# ND-ACP (Acyl carrier protein, mitochondrial), Drosophila melanogaster [Q94519]

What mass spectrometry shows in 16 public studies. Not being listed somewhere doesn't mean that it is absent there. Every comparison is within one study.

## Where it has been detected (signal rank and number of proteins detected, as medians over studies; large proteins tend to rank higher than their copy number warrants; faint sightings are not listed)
• head: no. 390 of 3800 (3 studies, 230 to 1600)
• prepupa: no. 590 of 6900 (1 study)
• embryo: no. 310 of 1600 (1 study)
• flight muscle: no. 380 of 2200 (1 study)
• larva: no. 900 of 5100 (2 studies, 530 to 1300)
• S2R+ cells: no. 1000 of 4200 (1 study)
• whole body: no. 1100 of 4300 (2 studies, 800 to 1300)
• S2 cells (Drosophila melanogaster with Cricket paralysis virus): no. 700 of 1400 (1 study)
• S2 cells: no. 740 of 1400 (1 study)
• testis: no. 3100 of 5700 (1 study)

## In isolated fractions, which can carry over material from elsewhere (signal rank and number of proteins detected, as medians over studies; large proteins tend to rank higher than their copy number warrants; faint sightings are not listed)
• S2 cells, lipid droplets: no. 730 of 4100 (1 study)
• Kc167 cells, nucleus: no. 810 of 3600 (1 study)
• L2-4 cells, membranes: no. 1000 of 3900 (1 study)

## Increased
• P. entomophila infection (16 h) vs uninfected [dissected guts of adult female Drosophila melanogaster]: 5.1-fold (n=5)
• heterozygous atg2 mutation vs mtDNA mutator alone [whole third instar Drosophila melanogaster larvae]: 1.6-fold (n=4)

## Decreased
• salm knockdown vs wild type [indirect flight muscles of adult Drosophila melanogaster]: 2.5-fold (n=2)
• germ-free vs conventionally reared [whole Drosophila melanogaster flies]: 1.9-fold (n=3)

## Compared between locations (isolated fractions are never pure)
• jump muscle vs flight muscle [Drosophila melanogaster]: 8.5-fold lower (n=2)